## Equus caballus GRPEL1, GrpE protein homolog 1, mitochondrial

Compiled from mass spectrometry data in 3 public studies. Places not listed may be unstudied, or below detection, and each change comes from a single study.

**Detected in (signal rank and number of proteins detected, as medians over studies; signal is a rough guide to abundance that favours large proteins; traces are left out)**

- left ventricle	no. 820 of 4500 (1 study)
- right ventricle	no. 900 of 4600 (1 study)
- left atrium	no. 960 of 4500 (1 study)
- right atrium	no. 1200 of 4800 (1 study)
- myofibroblasts	no. 1500 of 3200 (1 study)
- superficial digital flexor tendon	no. 2300 of 4600 (1 study)
- common digital extensor tendon	no. 2600 of 3800 (1 study)
- deep digital flexor tendon	no. 2600 of 3900 (1 study)